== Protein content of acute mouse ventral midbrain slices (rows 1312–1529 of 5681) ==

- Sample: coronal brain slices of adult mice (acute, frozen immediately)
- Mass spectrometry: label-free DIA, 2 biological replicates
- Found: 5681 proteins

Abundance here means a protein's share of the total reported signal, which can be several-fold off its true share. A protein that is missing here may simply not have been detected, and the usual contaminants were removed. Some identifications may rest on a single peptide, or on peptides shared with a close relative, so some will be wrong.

{"rank": 1312, "gene": "Acad9", "protein": "Complex I assembly factor ACAD9, mitochondrial", "share (ppm)": 110}
{"rank": 1313, "gene": "Gdpd1", "protein": "Lysophospholipase D GDPD1", "share (ppm)": 110}
{"rank": 1314, "gene": "Qtrt1", "protein": "Queuine tRNA-ribosyltransferase catalytic subunit 1", "share (ppm)": 110}
{"rank": 1315, "gene": "Rad23a", "protein": "UV excision repair protein RAD23 homolog A", "share (ppm)": 110}
{"rank": 1316, "gene": "Dynll1", "protein": "Dynein light chain 1, cytoplasmic", "share (ppm)": 110}
{"rank": 1317, "gene": "Rpl14", "protein": "Large ribosomal subunit protein eL14", "share (ppm)": 110}
{"rank": 1318, "gene": "Pcyt2", "protein": "Ethanolamine-phosphate cytidylyltransferase", "share (ppm)": 110}
{"rank": 1319, "gene": "Mtx1", "protein": "Metaxin-1", "share (ppm)": 110}
{"rank": 1320, "gene": "Slc7a5", "protein": "Large neutral amino acids transporter small subunit 1", "share (ppm)": 110}
{"rank": 1321, "gene": "Anxa7", "protein": "Annexin A7", "share (ppm)": 110}
{"rank": 1322, "gene": "Pex5", "protein": "Peroxisomal targeting signal 1 receptor", "share (ppm)": 110}
{"rank": 1323, "gene": "Nfs1", "protein": "Cysteine desulfurase", "share (ppm)": 110}
{"rank": 1324, "gene": "Bola2", "protein": "BolA-like protein 2", "share (ppm)": 110}
{"rank": 1325, "gene": "Fgf1", "protein": "Fibroblast growth factor 1", "share (ppm)": 110}
{"rank": 1326, "gene": "Atxn10", "protein": "Ataxin-10", "share (ppm)": 110}
{"rank": 1327, "gene": "Stum", "protein": "Protein stum homolog", "share (ppm)": 110}
{"rank": 1328, "gene": "Dst", "protein": "Dystonin", "share (ppm)": 110}
{"rank": 1329, "gene": "Uqcr11", "protein": "Cytochrome b-c1 complex subunit 10", "share (ppm)": 110}
{"rank": 1330, "gene": "Rnmt", "protein": "mRNA cap guanine-N(7) methyltransferase", "share (ppm)": 110}
{"rank": 1331, "gene": "Yes1", "protein": "Tyrosine-protein kinase Yes", "share (ppm)": 110}
{"rank": 1332, "gene": "Pllp", "protein": "Plasmolipin", "share (ppm)": 110}
{"rank": 1333, "gene": "Psmd6", "protein": "26S proteasome non-ATPase regulatory subunit 6", "share (ppm)": 110}
{"rank": 1334, "gene": "Lrpprc", "protein": "Leucine-rich PPR motif-containing protein, mitochondrial", "share (ppm)": 110}
{"rank": 1335, "gene": "Tsn", "protein": "Translin", "share (ppm)": 110}
{"rank": 1336, "gene": "Psmd4", "protein": "26S proteasome non-ATPase regulatory subunit 4", "share (ppm)": 110}
{"rank": 1337, "gene": "Psmb5", "protein": "Proteasome subunit beta type-5", "share (ppm)": 110}
{"rank": 1338, "gene": "Hyou1", "protein": "Hypoxia up-regulated protein 1", "share (ppm)": 110}
{"rank": 1339, "gene": "Camk2g", "protein": "Calcium/calmodulin-dependent protein kinase type II subunit gamma", "share (ppm)": 110}
{"rank": 1340, "gene": "Hsd17b4", "protein": "Peroxisomal multifunctional enzyme type 2", "share (ppm)": 110}
{"rank": 1341, "gene": "Erh", "protein": "Enhancer of rudimentary homolog", "share (ppm)": 110}
{"rank": 1342, "gene": "Ubfd1", "protein": "Ubiquitin domain-containing protein UBFD1", "share (ppm)": 110}
{"rank": 1343, "gene": "Cystm1", "protein": "Cysteine-rich and transmembrane domain-containing protein 1", "share (ppm)": 110}
{"rank": 1344, "gene": "Praf2", "protein": "PRA1 family protein 2", "share (ppm)": 110}
{"rank": 1345, "gene": "Grpel1", "protein": "GrpE protein homolog 1, mitochondrial", "share (ppm)": 110}
{"rank": 1346, "gene": "Nnt", "protein": "NAD(P) transhydrogenase, mitochondrial", "share (ppm)": 110}
{"rank": 1347, "gene": "Ubqln1", "protein": "Ubiquilin-1", "share (ppm)": 110}
{"rank": 1348, "gene": "Dnpep", "protein": "Aspartyl aminopeptidase", "share (ppm)": 110}
{"rank": 1349, "gene": "Acaa1a", "protein": "3-ketoacyl-CoA thiolase A, peroxisomal", "share (ppm)": 110}
{"rank": 1350, "gene": "Pfdn1", "protein": "Prefoldin subunit 1", "share (ppm)": 110}
{"rank": 1351, "gene": "Vwa5a", "protein": "von Willebrand factor A domain-containing protein 5A", "share (ppm)": 110}
{"rank": 1352, "gene": "Sst", "protein": "Somatostatin", "share (ppm)": 110}
{"rank": 1353, "gene": "Rpl7a", "protein": "Large ribosomal subunit protein eL8", "share (ppm)": 110}
{"rank": 1354, "gene": "Rogdi", "protein": "Protein rogdi homolog", "share (ppm)": 110}
{"rank": 1355, "gene": "Oxr1", "protein": "Oxidation resistance protein 1", "share (ppm)": 110}
{"rank": 1356, "gene": "Slc16a1", "protein": "Monocarboxylate transporter 1", "share (ppm)": 110}
{"rank": 1357, "gene": "Atad3a", "protein": "ATPase family AAA domain-containing protein 3A", "share (ppm)": 110}
{"rank": 1358, "gene": "Lamb2", "protein": "Laminin subunit beta-2", "share (ppm)": 110}
{"rank": 1359, "gene": "Hnrnpl", "protein": "Heterogeneous nuclear ribonucleoprotein L", "share (ppm)": 110}
{"rank": 1360, "gene": "Srsf7", "protein": "Serine/arginine-rich splicing factor 7", "share (ppm)": 110}
{"rank": 1361, "gene": "Hdgfl3", "protein": "Hepatoma-derived growth factor-related protein 3", "share (ppm)": 110}
{"rank": 1362, "gene": "Cryz", "protein": "Quinone oxidoreductase", "share (ppm)": 110}
{"rank": 1363, "gene": "Set", "protein": "Protein SET", "share (ppm)": 110}
{"rank": 1364, "gene": "Slc25a20", "protein": "Mitochondrial carnitine/acylcarnitine carrier protein", "share (ppm)": 110}
{"rank": 1365, "gene": "Dab2ip", "protein": "Disabled homolog 2-interacting protein", "share (ppm)": 110}
{"rank": 1366, "gene": "Prps1", "protein": "Ribose-phosphate pyrophosphokinase 1", "share (ppm)": 110}
{"rank": 1367, "gene": "Myh9", "protein": "Myosin-9", "share (ppm)": 110}
{"rank": 1368, "gene": "Isoc2a", "protein": "Isochorismatase domain-containing protein 2A", "share (ppm)": 110}
{"rank": 1369, "gene": "Ugp2", "protein": "UTP--glucose-1-phosphate uridylyltransferase", "share (ppm)": 110}
{"rank": 1370, "gene": "Oscp1", "protein": "Protein OSCP1", "share (ppm)": 110}
{"rank": 1371, "gene": "Pcbd1", "protein": "Pterin-4-alpha-carbinolamine dehydratase", "share (ppm)": 110}
{"rank": 1372, "gene": "Cmtr1", "protein": "Cap-specific mRNA (nucleoside-2'-O-)-methyltransferase 1", "share (ppm)": 110}
{"rank": 1373, "gene": "Pip5k1a", "protein": "Phosphatidylinositol 4-phosphate 5-kinase type-1 alpha", "share (ppm)": 110}
{"rank": 1374, "gene": "Gabbr2", "protein": "Gamma-aminobutyric acid type B receptor subunit 2", "share (ppm)": 110}
{"rank": 1375, "gene": "Eif5", "protein": "Eukaryotic translation initiation factor 5", "share (ppm)": 110}
{"rank": 1376, "gene": "Map6d1", "protein": "MAP6 domain-containing protein 1", "share (ppm)": 110}
{"rank": 1377, "gene": "Rpl23", "protein": "Large ribosomal subunit protein uL14", "share (ppm)": 110}
{"rank": 1378, "gene": "Snx1", "protein": "Sorting nexin-1", "share (ppm)": 110}
{"rank": 1379, "gene": "Kcna2", "protein": "Potassium voltage-gated channel subfamily A member 2", "share (ppm)": 110}
{"rank": 1380, "gene": "Tmpo", "protein": "Lamina-associated polypeptide 2, isoforms alpha/zeta", "share (ppm)": 110}
{"rank": 1381, "gene": "Mpp1", "protein": "55 kDa erythrocyte membrane protein", "share (ppm)": 110}
{"rank": 1382, "gene": "Tagln2", "protein": "Transgelin-2", "share (ppm)": 110}
{"rank": 1383, "gene": "Gnl1", "protein": "Guanine nucleotide-binding protein-like 1", "share (ppm)": 110}
{"rank": 1384, "gene": "Ca14", "protein": "Carbonic anhydrase 14", "share (ppm)": 110}
{"rank": 1385, "gene": "Guk1", "protein": "Guanylate kinase", "share (ppm)": 110}
{"rank": 1386, "gene": "Sparcl1", "protein": "SPARC-like protein 1", "share (ppm)": 110}
{"rank": 1387, "gene": "Tac3", "protein": "Tachykinin-3", "share (ppm)": 110}
{"rank": 1388, "gene": "Suclg2", "protein": "Succinate--CoA ligase [GDP-forming] subunit beta, mitochondrial", "share (ppm)": 110}
{"rank": 1389, "gene": "Abr", "protein": "Active breakpoint cluster region-related protein", "share (ppm)": 110}
{"rank": 1390, "gene": "Tfam", "protein": "Transcription factor A, mitochondrial", "share (ppm)": 110}
{"rank": 1391, "gene": "Fam177a1", "protein": "Protein FAM177A1", "share (ppm)": 110}
{"rank": 1392, "gene": "Paip1", "protein": "Polyadenylate-binding protein-interacting protein 1", "share (ppm)": 110}
{"rank": 1393, "gene": "Lamc1", "protein": "Laminin subunit gamma-1", "share (ppm)": 110}
{"rank": 1394, "gene": "Psmc5", "protein": "26S proteasome regulatory subunit 8", "share (ppm)": 110}
{"rank": 1395, "gene": "Rock2", "protein": "Rho-associated protein kinase 2", "share (ppm)": 110}
{"rank": 1396, "gene": "Alg2", "protein": "Alpha-1,3/1,6-mannosyltransferase ALG2", "share (ppm)": 110}
{"rank": 1397, "gene": "Scn1b", "protein": "Sodium channel regulatory subunit beta-1", "share (ppm)": 110}
{"rank": 1398, "gene": "Mtarc2", "protein": "Mitochondrial amidoxime reducing component 2", "share (ppm)": 100}
{"rank": 1399, "gene": "Rab39b", "protein": "Ras-related protein Rab-39B", "share (ppm)": 100}
{"rank": 1400, "gene": "Elavl1", "protein": "ELAV-like protein 1", "share (ppm)": 100}
{"rank": 1401, "gene": "Rab4b", "protein": "Ras-related protein Rab-4B", "share (ppm)": 100}
{"rank": 1402, "gene": "Cops3", "protein": "COP9 signalosome complex subunit 3", "share (ppm)": 100}
{"rank": 1403, "gene": "Kcnc3", "protein": "Voltage-gated potassium channel KCNC3", "share (ppm)": 100}
{"rank": 1404, "gene": "Snph", "protein": "Syntaphilin", "share (ppm)": 100}
{"rank": 1405, "gene": "Cavin1", "protein": "Caveolae-associated protein 1", "share (ppm)": 100}
{"rank": 1406, "gene": "Khsrp", "protein": "Far upstream element-binding protein 2", "share (ppm)": 100}
{"rank": 1407, "gene": "Timm44", "protein": "Mitochondrial import inner membrane translocase subunit TIM44", "share (ppm)": 100}
{"rank": 1408, "gene": "Calu", "protein": "Calumenin", "share (ppm)": 100}
{"rank": 1409, "gene": "Anp32a", "protein": "Acidic leucine-rich nuclear phosphoprotein 32 family member A", "share (ppm)": 100}
{"rank": 1410, "gene": "Alb", "protein": "Albumin", "share (ppm)": 100}
{"rank": 1411, "gene": "Ptms", "protein": "Parathymosin", "share (ppm)": 100}
{"rank": 1412, "gene": "Adss1", "protein": "Adenylosuccinate synthetase isozyme 1", "share (ppm)": 100}
{"rank": 1413, "gene": "Inpp1", "protein": "Inositol polyphosphate 1-phosphatase", "share (ppm)": 100}
{"rank": 1414, "gene": "Map7d1", "protein": "MAP7 domain-containing protein 1", "share (ppm)": 100}
{"rank": 1415, "gene": "Fahd1", "protein": "Oxaloacetate tautomerase FAHD1, mitochondrial", "share (ppm)": 100}
{"rank": 1416, "gene": "Asah1", "protein": "Acid ceramidase", "share (ppm)": 100}
{"rank": 1417, "gene": "Nudc", "protein": "Nuclear migration protein nudC", "share (ppm)": 100}
{"rank": 1418, "gene": "Eif2s1", "protein": "Eukaryotic translation initiation factor 2 subunit 1", "share (ppm)": 100}
{"rank": 1419, "gene": "Mapk8ip3", "protein": "C-Jun-amino-terminal kinase-interacting protein 3", "share (ppm)": 100}
{"rank": 1420, "gene": "Syt12", "protein": "Synaptotagmin-12", "share (ppm)": 100}
{"rank": 1421, "gene": "Acot1", "protein": "Acyl-coenzyme A thioesterase 1", "share (ppm)": 100}
{"rank": 1422, "gene": "Kiaa0513", "protein": "Uncharacterized protein KIAA0513", "share (ppm)": 100}
{"rank": 1423, "gene": "Rpn2", "protein": "Dolichyl-diphosphooligosaccharide--protein glycosyltransferase subunit 2", "share (ppm)": 100}
{"rank": 1424, "gene": "Actn2", "protein": "Alpha-actinin-2", "share (ppm)": 100}
{"rank": 1425, "gene": "Hspa2", "protein": "Heat shock-related 70 kDa protein 2", "share (ppm)": 100}
{"rank": 1426, "gene": "Apmap", "protein": "Adipocyte plasma membrane-associated protein", "share (ppm)": 100}
{"rank": 1427, "gene": "Synj2bp", "protein": "Synaptojanin-2-binding protein", "share (ppm)": 100}
{"rank": 1428, "gene": "Vps26a", "protein": "Vacuolar protein sorting-associated protein 26A", "share (ppm)": 100}
{"rank": 1429, "gene": "Timm8a1", "protein": "Mitochondrial import inner membrane translocase subunit Tim8 A", "share (ppm)": 100}
{"rank": 1430, "gene": "Akap12", "protein": "A-kinase anchor protein 12", "share (ppm)": 100}
{"rank": 1431, "gene": "Ppp1r1a", "protein": "Protein phosphatase 1 regulatory subunit 1A", "share (ppm)": 100}
{"rank": 1432, "gene": "Abi2", "protein": "Abl interactor 2", "share (ppm)": 100}
{"rank": 1433, "gene": "Usp9x", "protein": "Ubiquitin carboxyl-terminal hydrolase 9X", "share (ppm)": 100}
{"rank": 1434, "gene": "Sgtb", "protein": "Small glutamine-rich tetratricopeptide repeat-containing protein beta", "share (ppm)": 100}
{"rank": 1435, "gene": "Traf3", "protein": "TNF receptor-associated factor 3", "share (ppm)": 100}
{"rank": 1436, "gene": "Sh3gl3", "protein": "Endophilin-A3", "share (ppm)": 100}
{"rank": 1437, "gene": "Acot11", "protein": "Acyl-coenzyme A thioesterase 11", "share (ppm)": 100}
{"rank": 1438, "gene": "Echdc1", "protein": "Ethylmalonyl-CoA decarboxylase", "share (ppm)": 100}
{"rank": 1439, "gene": "Serbp1", "protein": "SERPINE1 mRNA-binding protein 1", "share (ppm)": 100}
{"rank": 1440, "gene": "Fsd1", "protein": "Fibronectin type III and SPRY domain-containing protein 1", "share (ppm)": 100}
{"rank": 1441, "gene": "Ubl5", "protein": "Ubiquitin-like protein 5", "share (ppm)": 100}
{"rank": 1442, "gene": "Gps1", "protein": "COP9 signalosome complex subunit 1", "share (ppm)": 100}
{"rank": 1443, "gene": "Ddx17", "protein": "Probable ATP-dependent RNA helicase DDX17", "share (ppm)": 100}
{"rank": 1444, "gene": "Pcyox1", "protein": "Prenylcysteine oxidase 1", "share (ppm)": 100}
{"rank": 1445, "gene": "Cops7a", "protein": "COP9 signalosome complex subunit 7a", "share (ppm)": 100}
{"rank": 1446, "gene": "Psmd2", "protein": "26S proteasome non-ATPase regulatory subunit 2", "share (ppm)": 100}
{"rank": 1447, "gene": "Nid1", "protein": "Nidogen-1", "share (ppm)": 100}
{"rank": 1448, "gene": "Vta1", "protein": "Vacuolar protein sorting-associated protein VTA1 homolog", "share (ppm)": 100}
{"rank": 1449, "gene": "Il1r1", "protein": "Interleukin-1 receptor type 1", "share (ppm)": 100}
{"rank": 1450, "gene": "Rpl35a", "protein": "Large ribosomal subunit protein eL33", "share (ppm)": 100}
{"rank": 1451, "gene": "Psmb7", "protein": "Proteasome subunit beta type-7", "share (ppm)": 99}
{"rank": 1452, "gene": "Npm1", "protein": "Nucleophosmin", "share (ppm)": 99}
{"rank": 1453, "gene": "Gspt1", "protein": "Eukaryotic peptide chain release factor GTP-binding subunit ERF3A", "share (ppm)": 99}
{"rank": 1454, "gene": "Copb1", "protein": "Coatomer subunit beta", "share (ppm)": 99}
{"rank": 1455, "gene": "Klc1", "protein": "Kinesin light chain 1", "share (ppm)": 99}
{"rank": 1456, "gene": "Mat2b", "protein": "Methionine adenosyltransferase 2 subunit beta", "share (ppm)": 99}
{"rank": 1457, "gene": "Cdh2", "protein": "Cadherin-2", "share (ppm)": 99}
{"rank": 1458, "gene": "Gucy1b1", "protein": "Guanylate cyclase soluble subunit beta-1", "share (ppm)": 99}
{"rank": 1459, "gene": "Lrrc59", "protein": "Leucine-rich repeat-containing protein 59", "share (ppm)": 99}
{"rank": 1460, "gene": "Cask", "protein": "Peripheral plasma membrane protein CASK", "share (ppm)": 99}
{"rank": 1461, "gene": "C2cd2l", "protein": "Phospholipid transfer protein C2CD2L", "share (ppm)": 98}
{"rank": 1462, "gene": "Vbp1", "protein": "Prefoldin subunit 3", "share (ppm)": 98}
{"rank": 1463, "gene": "Rps27l", "protein": "Small ribosomal subunit protein eS27-like", "share (ppm)": 98}
{"rank": 1464, "gene": "Kctd8", "protein": "BTB/POZ domain-containing protein KCTD8", "share (ppm)": 98}
{"rank": 1465, "gene": "Glrx5", "protein": "Glutaredoxin-related protein 5, mitochondrial", "share (ppm)": 98}
{"rank": 1466, "gene": "Lgals1", "protein": "Galectin-1", "share (ppm)": 98}
{"rank": 1467, "gene": "H1-2", "protein": "Histone H1.2", "share (ppm)": 98}
{"rank": 1468, "gene": "Lacc1", "protein": "Purine nucleoside phosphorylase LACC1", "share (ppm)": 98}
{"rank": 1469, "gene": "Mccc1", "protein": "Methylcrotonoyl-CoA carboxylase subunit alpha, mitochondrial", "share (ppm)": 98}
{"rank": 1470, "gene": "Atcay", "protein": "Caytaxin", "share (ppm)": 98}
{"rank": 1471, "gene": "Ap2s1", "protein": "AP-2 complex subunit sigma", "share (ppm)": 98}
{"rank": 1472, "gene": "Nlgn2", "protein": "Neuroligin-2", "share (ppm)": 98}
{"rank": 1473, "gene": "Psme1", "protein": "Proteasome activator complex subunit 1", "share (ppm)": 98}
{"rank": 1474, "gene": "Ryr2", "protein": "Ryanodine receptor 2", "share (ppm)": 98}
{"rank": 1475, "gene": "Arfgap1", "protein": "ADP-ribosylation factor GTPase-activating protein 1", "share (ppm)": 97}
{"rank": 1476, "gene": "Inpp4a", "protein": "Inositol polyphosphate-4-phosphatase type I A", "share (ppm)": 97}
{"rank": 1477, "gene": "Gstz1", "protein": "Maleylacetoacetate isomerase", "share (ppm)": 97}
{"rank": 1478, "gene": "Cuta", "protein": "Protein CutA", "share (ppm)": 97}
{"rank": 1479, "gene": "Chordc1", "protein": "Cysteine and histidine-rich domain-containing protein 1", "share (ppm)": 97}
{"rank": 1480, "gene": "Fkbp8", "protein": "Peptidyl-prolyl cis-trans isomerase FKBP8", "share (ppm)": 97}
{"rank": 1481, "gene": "Tln1", "protein": "Talin-1", "share (ppm)": 97}
{"rank": 1482, "gene": "Gabrb2", "protein": "Gamma-aminobutyric acid receptor subunit beta-2", "share (ppm)": 97}
{"rank": 1483, "gene": "Coa3", "protein": "Cytochrome c oxidase assembly factor 3 homolog, mitochondrial", "share (ppm)": 97}
{"rank": 1484, "gene": "Rpl19", "protein": "Large ribosomal subunit protein eL19", "share (ppm)": 97}
{"rank": 1485, "gene": "Ubxn6", "protein": "UBX domain-containing protein 6", "share (ppm)": 96}
{"rank": 1486, "gene": "Mecp2", "protein": "Methyl-CpG-binding protein 2", "share (ppm)": 96}
{"rank": 1487, "gene": "Mobp", "protein": "Myelin-associated oligodendrocyte basic protein", "share (ppm)": 96}
{"rank": 1488, "gene": "Rgs7", "protein": "Regulator of G-protein signaling 7", "share (ppm)": 96}
{"rank": 1489, "gene": "Fnbp1", "protein": "Formin-binding protein 1", "share (ppm)": 96}
{"rank": 1490, "gene": "Myo18a", "protein": "Unconventional myosin-XVIIIa", "share (ppm)": 95}
{"rank": 1491, "gene": "Rabggta", "protein": "Geranylgeranyl transferase type-2 subunit alpha", "share (ppm)": 95}
{"rank": 1492, "gene": "Pip5k1c", "protein": "Phosphatidylinositol 4-phosphate 5-kinase type-1 gamma", "share (ppm)": 95}
{"rank": 1493, "gene": "Clybl", "protein": "Citramalyl-CoA lyase, mitochondrial", "share (ppm)": 95}
{"rank": 1494, "gene": "Eloc", "protein": "Elongin-C", "share (ppm)": 95}
{"rank": 1495, "gene": "Nono", "protein": "Non-POU domain-containing octamer-binding protein", "share (ppm)": 95}
{"rank": 1496, "gene": "Psmd9", "protein": "26S proteasome non-ATPase regulatory subunit 9", "share (ppm)": 95}
{"rank": 1497, "gene": "G3bp2", "protein": "Ras GTPase-activating protein-binding protein 2", "share (ppm)": 95}
{"rank": 1498, "gene": "Ctnnd2", "protein": "Catenin delta-2", "share (ppm)": 95}
{"rank": 1499, "gene": "Trap1", "protein": "Heat shock protein 75 kDa, mitochondrial", "share (ppm)": 95}
{"rank": 1500, "gene": "Pitpnm1", "protein": "Membrane-associated phosphatidylinositol transfer protein 1", "share (ppm)": 95}
{"rank": 1501, "gene": "Psmd8", "protein": "26S proteasome non-ATPase regulatory subunit 8", "share (ppm)": 95}
{"rank": 1502, "gene": "Tmx4", "protein": "Thioredoxin-related transmembrane protein 4", "share (ppm)": 94}
{"rank": 1503, "gene": "Ppm1h", "protein": "Protein phosphatase 1H", "share (ppm)": 94}
{"rank": 1504, "gene": "Purb", "protein": "Transcriptional regulator protein Pur-beta", "share (ppm)": 94}
{"rank": 1505, "gene": "Sorbs1", "protein": "Sorbin and SH3 domain-containing protein 1", "share (ppm)": 94}
{"rank": 1506, "gene": "Diras2", "protein": "GTP-binding protein Di-Ras2", "share (ppm)": 94}
{"rank": 1507, "gene": "Tln2", "protein": "Talin-2", "share (ppm)": 94}
{"rank": 1508, "gene": "Cacna2d1", "protein": "Voltage-dependent calcium channel subunit alpha-2/delta-1", "share (ppm)": 94}
{"rank": 1509, "gene": "Klc4", "protein": "Kinesin light chain 4", "share (ppm)": 94}
{"rank": 1510, "gene": "Wasf1", "protein": "Actin-binding protein WASF1", "share (ppm)": 94}
{"rank": 1511, "gene": "Snx27", "protein": "Sorting nexin-27", "share (ppm)": 94}
{"rank": 1512, "gene": "Psmd1", "protein": "26S proteasome non-ATPase regulatory subunit 1", "share (ppm)": 93}
{"rank": 1513, "gene": "Thop1", "protein": "Thimet oligopeptidase", "share (ppm)": 93}
{"rank": 1514, "gene": "Tpd52", "protein": "Tumor protein D52", "share (ppm)": 93}
{"rank": 1515, "gene": "Itm2b", "protein": "Integral membrane protein 2B", "share (ppm)": 93}
{"rank": 1516, "gene": "Arpp21", "protein": "cAMP-regulated phosphoprotein 21", "share (ppm)": 93}
{"rank": 1517, "gene": "Tmx3", "protein": "Protein disulfide-isomerase TMX3", "share (ppm)": 93}
{"rank": 1518, "gene": "Slc25a25", "protein": "Mitochondrial adenyl nucleotide antiporter SLC25A25", "share (ppm)": 93}
{"rank": 1519, "gene": "Cab39", "protein": "Calcium-binding protein 39", "share (ppm)": 93}
{"rank": 1520, "gene": "Th", "protein": "Tyrosine 3-monooxygenase", "share (ppm)": 93}
{"rank": 1521, "gene": "Lyrm4", "protein": "LYR motif-containing protein 4", "share (ppm)": 93}
{"rank": 1522, "gene": "Fgfr1op2", "protein": "FGFR1 oncogene partner 2 homolog", "share (ppm)": 93}
{"rank": 1523, "gene": "Banf1", "protein": "Barrier-to-autointegration factor", "share (ppm)": 93}
{"rank": 1524, "gene": "Acadsb", "protein": "Short/branched chain specific acyl-CoA dehydrogenase, mitochondrial", "share (ppm)": 93}
{"rank": 1525, "gene": "Syt7", "protein": "Synaptotagmin-7", "share (ppm)": 93}
{"rank": 1526, "gene": "Ppp1r9b", "protein": "Neurabin-2", "share (ppm)": 92}
{"rank": 1527, "gene": "Ndufa11", "protein": "NADH dehydrogenase [ubiquinone] 1 alpha subcomplex subunit 11", "share (ppm)": 92}
{"rank": 1528, "gene": "Slc7a14", "protein": "Solute carrier family 7 member 14", "share (ppm)": 92}
{"rank": 1529, "gene": "Abhd6", "protein": "Monoacylglycerol lipase ABHD6", "share (ppm)": 92}